Metabolites in gastrocnemius muscle of sedentary adult female F344 rats

Gastrocnemius muscle was taken from six-month-old female Fischer 344 rats that served as sedentary controls in an eight-week treadmill endurance training study. The controls were placed on a stationary treadmill on a similar schedule to the trained animals. Frozen muscle powder was profiled by untargeted reversed-phase liquid chromatography–mass spectrometry in positive ion mode, a setup that captures lipids, acylcarnitines and some small polar metabolites.

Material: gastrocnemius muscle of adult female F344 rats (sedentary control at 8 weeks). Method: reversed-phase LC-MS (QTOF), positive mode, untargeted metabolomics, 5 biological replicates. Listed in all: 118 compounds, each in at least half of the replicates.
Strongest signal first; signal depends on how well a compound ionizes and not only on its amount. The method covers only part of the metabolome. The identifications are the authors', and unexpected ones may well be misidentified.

LPC 16:0; PC 34:1; PC 36:2; Creatine; PC 36:3; LPC 18:2; LPC 20:4; LPC 20:3; PC 40:6; PC 38:6; PC 34:2; LPC 18:1; PC 32:0.
CAR 2:0; PC 34:3; PC 32:1; SM 36:1;O2; PC 36:4; DG 34:1; Alanine; DG 36:3; DG 34:2; PC 35:2; PC 34:4; CAR 16:0; PC 32:2.
Carnitine; CAR 18:1; CAR 18:0; MG 16:0; SM 42:2;O2; Nicotinamide; SM 34:2;O2; PC 40:8; SM 36:2;O2; Cholesterol; LPC 17:0; CAR 5:0; Pantothenic acid.
CAR 5:0;OH; PC 30:0; DG 18:1_18:1; CAR 18:2; DG 32:0; CAR 4:0;OH; PC 28:0; Deoxyguanosine; CAR 4:0; PC 33:2; MG 18:1; CAR 14:0; Leucine or Isoleucine.
SM 42:1;O2; LPC 16:1; Spermine; Phenylalanine; Valine; DG 32:1; SM 38:1;O2; CAR 3:0; Tryptophan; SM 40:1;O2; LPE 18:0; Leucine; Hypoxanthine.
CAR 16:1; 5'-Methylthioadenosine; LPC 15:0; CAR 14:1; Proline; Sphingosine; Inosine; CAR 6:0; LPC 14:0; Pipecolic acid; LPC 20:0; CAR 12:0; Isoleucine.
Pyroglutamic acid; Oleamide; MG 14:0; LPE 18:2; CAR 10:0; CAR 8:0;OH; Sphingosine 1-phosphate; CAR 20:0; Glycerophosphocholine; CAR 8:0; CAR 16:2; CAR 14:2; Citric acid.
Spermidine; Glycocholic acid; Glutamine; Uric acid; CAR 16:3; CAR 12:1; CAR 10:1; CAR 5:1; 25-Hydroxycholesterol; CAR 10:0;OH; Sphinganine; Kynurenine; gamma-Glutamylisoleucine.
gamma-Glutamylleucine; Biliverdin; Indole-3-propionic acid; CAR 8:1; N-Acetylneuraminic acid; Guanosine; Ile-Val; Glucose; Lysine; 5-Hydroxytryptophan; GMP; Glu-Phe; CAR 11:0.
Pro-Phe.

Phosphatidylcholines and lysophosphatidylcholines dominate, as is typical for reversed-phase positive-mode detection, alongside creatine and a long series of acylcarnitines from acetylcarnitine (CAR 2:0) to long-chain species that reflect the muscle's reliance on fatty acid oxidation. Signal intensity in this mode depends strongly on how well each compound ionizes, so ranks are not a measure of relative amounts. Bile acids such as glycocholic acid likely come from blood within the tissue.